## FZD5 Frizzled-5 in Homo sapiens

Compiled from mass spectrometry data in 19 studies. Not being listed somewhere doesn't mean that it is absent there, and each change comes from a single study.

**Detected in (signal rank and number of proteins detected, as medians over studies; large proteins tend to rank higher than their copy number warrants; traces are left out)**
blastocyst: rank 1200 of 5800 (1 study)
2-cell embryo: rank 1300 of 6100 (1 study)
germinal vesicle oocytes: rank 1700 of 6000 (1 study)
pancreatic stroma: rank 1800 of 5300 (1 study)
induced hepatocytes: rank 2200 of 5900 (1 study)
exocrine pancreas parenchyma: rank 2600 of 5900 (1 study)
Huh7 cells: rank 4500 of 9000 (4 studies, 3600 to 5000)
induced pluripotent stem cells: rank 4000 of 7000 (2 studies, 3800 to 4200)
trophectoderm-like cells: rank 4500 of 8600 (1 study)
D283 Med cells: rank 5500 of 9600 (1 study)
SK-MEL-28 cells: rank 7200 of 11000 (1 study)

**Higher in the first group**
7 days storage vs immediate processing, citrate tube — large extracellular vesicles isolated from blood plasma of healthy adults — quantified only in Citrate 7 d (n=3)
embryoid body differentiation vs undifferentiated stem cells — embryoid bodies differentiated from human H9 embryonic stem cells vs human H9 embryonic stem cells — 1.5-fold (n=3)
HNF4A DNA-binding domain deletion vs wild type, at day 16 — immature hepatocytes (day 16 of differentiation) derived from human embryonic stem cells — 1.9-fold (n=4)
10 mM FAC vs untreated — human Huh7 hepatoma cells — 2.3-fold (n=4)
1 mM FAC with copper vs untreated — human Huh7 hepatoma cells — 1.7-fold (n=4)
10 mM FAC with copper vs untreated — human Huh7 hepatoma cells — 2.4-fold (n=4)
induced hepatocytes vs iPSCs, both control — induced hepatocytes differentiated from human iPSCs in culture vs human induced pluripotent stem cells — 2.6-fold (n=5)
day 4 of differentiation vs day 0 iPSCs — human Ff-I01 iPSCs differentiated into hepatocyte-like cells in 2D culture — 27-fold (n=2)
day 7 of differentiation vs day 0 iPSCs — human Ff-I01 iPSCs differentiated into hepatocyte-like cells in 2D culture — 31-fold (n=3)
day 9 of differentiation vs day 0 iPSCs — human Ff-I01 iPSCs differentiated into hepatocyte-like cells in 2D culture — 6.6-fold (n=3)
day 11 of differentiation vs day 0 iPSCs — human Ff-I01 iPSCs differentiated into hepatocyte-like cells in 2D culture — 4.1-fold (n=3); this study has 3 more such comparisons

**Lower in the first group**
diclofenac vs DMSO vehicle — human HepG2 hepatoma cells — 1.5-fold (n=3)
day 7 of neuronal induction vs undifferentiated iPSCs — human iPSC-derived cells carrying doxycycline-inducible NGN2, cultured feeder-free — quantified only in iPSC (n=3)
day 14 of neuronal induction vs undifferentiated iPSCs — human iPSC-derived cells carrying doxycycline-inducible NGN2, cultured feeder-free — quantified only in iPSC (n=3)
squamous cell carcinoma vs adenocarcinoma — early-stage non-small cell lung cancer tumours — 1.3-fold (n=32)
large cell neuroendocrine carcinoma vs adenocarcinoma — early-stage non-small cell lung cancer tumours — 1.5-fold (n=10)
IFN-γ (48 h) vs no IFN-γ, both with PTP4A1 siRNA — human NCI-H1944 lung adenocarcinoma cells — 1.3-fold (n=3)
2% DMSO vs N2B27 medium without DMSO — human naive pluripotent stem cells differentiated in 2D culture toward trophectoderm — 1.5-fold

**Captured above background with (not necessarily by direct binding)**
anti-PD-L1 proximity biotinylation pull-down vs IgG1 isotype control — streptavidin pull-downs of surface proximity-biotinylated proteins from human BLM melanoma cells — 4.6-fold (n=3)